== Ccdc107 (Coiled-coil domain-containing protein 107), Mus musculus ==

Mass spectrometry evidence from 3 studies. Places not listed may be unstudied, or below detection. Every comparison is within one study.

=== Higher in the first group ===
- EpCAM+ colonic epithelial cells sorted from distal colon of C57BL/6 mice; CRM12 C. rodentium-attached cells (6 dpi) vs uninfected: 1.4× (n=3)
- oocytes isolated from mouse ovaries; postnatal day 5 vs day 2: 4× (n=6)
- pancreas of mice; cerulein-induced acute pancreatitis vs sham: 3× (n=6)

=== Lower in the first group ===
- oocytes isolated from mouse ovaries; postnatal day 10 vs day 5: 1.7× (n=6)